**Pseudomonas aeruginosa cobS, Adenosylcobinamide-GDP ribazoletransferase [Q9I463]**

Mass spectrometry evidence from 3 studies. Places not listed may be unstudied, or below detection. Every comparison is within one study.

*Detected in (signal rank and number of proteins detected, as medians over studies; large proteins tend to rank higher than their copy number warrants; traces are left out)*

* cultured cells (Pseudomonas aeruginosa with Pseudomonas phage WCHPA-P1)  no. 1900 of 3400 (1 study)
* cultured cells  no. 2800 of 4100 (1 study)

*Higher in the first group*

* nutrient-replete growth vs 48 h nitrogen starvation — Pseudomonas aeruginosa UCBPP-PA14 cells in MOPS minimal medium — 3x (n=4)